Tim44-like domain-containing protein (PA14_72930), Pseudomonas aeruginosa [A0A0H2ZJW8]

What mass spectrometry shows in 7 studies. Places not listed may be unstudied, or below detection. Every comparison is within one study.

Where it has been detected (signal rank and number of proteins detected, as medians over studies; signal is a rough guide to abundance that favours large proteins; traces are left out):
• cultured cells [no. 810 of 2600 (7 studies, 380 to 1800)]

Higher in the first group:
• transition to carbon starvation (immediately after switch) vs 48 h nitrogen starvation [Pseudomonas aeruginosa UCBPP-PA14 cells in MOPS minimal medium]: 1.8x (n=4)
• nutrient-replete growth vs 48 h nitrogen starvation [Pseudomonas aeruginosa UCBPP-PA14 cells in MOPS minimal medium]: 4.4x (n=4)